# Toxoplasma gondii TGGT1_228180 putative cytochrome C oxidase assembly factor COX15

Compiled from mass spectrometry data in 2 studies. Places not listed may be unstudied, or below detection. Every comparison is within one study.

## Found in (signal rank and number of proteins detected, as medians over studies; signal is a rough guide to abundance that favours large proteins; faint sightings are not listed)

  tachyzoites — rank 3200 of 5300 (1 study)

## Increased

  Toxoplasma gondii tachyzoites (RH dKU80 background) complemented with TgPRO, grown in human fibroblasts and isolated | 1% oxygen vs 21% oxygen, in parasites with wild-type TgPRO | 1.5× (n=3)
  Toxoplasma gondii tachyzoites (RH dKU80 background) complemented with TgPRO, grown in human fibroblasts and isolated | 1% oxygen vs 21% oxygen, in parasites with RNA-binding-deficient TgPRO mutant | 1.4× (n=3)